**Metabolites of the plankton community at 0.5 m depth in a freshwater quarry lake during a winter Planktothrix rubescens bloom**

Lake water from 0.5 m depth in a small quarry lake in Tennessee was filtered in winter, while the pink cyanobacterium Planktothrix rubescens, a producer of the liver toxin microcystin, was blooming. Cells caught on 0.2 µm filters were extracted in cold methanol–acetonitrile–water and analysed by untargeted liquid chromatography–mass spectrometry in negative ion mode. The material is a mixed microbial community, so the metabolites come from the cyanobacterium and from any other organisms retained on the filter.

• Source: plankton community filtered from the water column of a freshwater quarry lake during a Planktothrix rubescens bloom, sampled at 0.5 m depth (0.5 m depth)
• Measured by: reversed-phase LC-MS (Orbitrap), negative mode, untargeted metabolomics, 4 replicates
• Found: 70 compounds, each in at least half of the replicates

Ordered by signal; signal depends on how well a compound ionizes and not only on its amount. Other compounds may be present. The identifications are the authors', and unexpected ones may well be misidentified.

molecule,found in
Lactic acid,4/4
Glutamic acid,4/4
Pyruvic acid,4/4
Inosine,4/4
Aspartic acid,4/4
2-Oxoglutaric acid,4/4
2-Isopropylmalic acid,4/4
Glycine,4/4
Glutathione disulfide,4/4
N-Acetylglutamic acid,4/4
Leucine or Isoleucine,4/4
Hexose phosphate,4/4
AMP or dGMP,4/4
3-Phosphoglyceric acid,4/4
Valine or Betaine,4/4
Gluconic acid,4/4
Homoserine or Threonine,4/4
Trehalose or Sucrose,4/4
Tyrosine,4/4
ADP,4/4
UMP,4/4
Phenylalanine,4/4
Alanine or Sarcosine,4/4
Arginine,4/4
UDP-N-acetylglucosamine,4/4
Glutamine,4/4
Uracil,4/4
"Fructose 1,6-bisphosphate",4/4
Glutathione,3/4
Ornithine,4/4
Xanthine,4/4
Uridine,4/4
Tryptophan,4/4
Orotic acid,4/4
Citrulline,4/4
NADP+,4/4
2-Dehydro-gluconic acid,4/4
Uric acid,4/4
GMP,4/4
Lysine,4/4
Phosphoenolpyruvic acid,4/4
Guanine,4/4
UDP-glucuronic acid,4/4
Dihydroxyacetone phosphate,4/4
CMP,4/4
ATP,4/4
N-Carbamoylaspartic acid,4/4
IMP,4/4
Guanosine,4/4
UDP-glucose,4/4
Xanthosine monophosphate,4/4
Adenosine,4/4
NAD+,4/4
Creatinine,4/4
Phosphothreonine,4/4
UDP,3/4
GDP,4/4
Allantoic acid,4/4
Ophthalmic acid,4/4
Taurine,4/4
Methionine,3/4
FMN,3/4
FAD,4/4
Cytidine,3/4
S-Adenosylhomocysteine,4/4
Thymidine,2/4
Allantoin,3/4
dTMP,4/4
Xanthosine,2/4
dCMP,2/4

After lactic acid, glutamic acid, pyruvic acid and inosine are the most abundant, with aspartic acid and 2-oxoglutaric acid close behind. Glutamic acid and 2-oxoglutaric acid are central to cyanobacterial nitrogen assimilation through glutamine synthetase and glutamate synthase. Intermediates of arginine biosynthesis (N-acetylglutamic acid, ornithine, citrulline, arginine) and of de novo pyrimidine synthesis (N-carbamoylaspartic acid, orotic acid, UMP) are also detected. Several entries, such as leucine or isoleucine and valine or betaine, are isomers that this method cannot tell apart.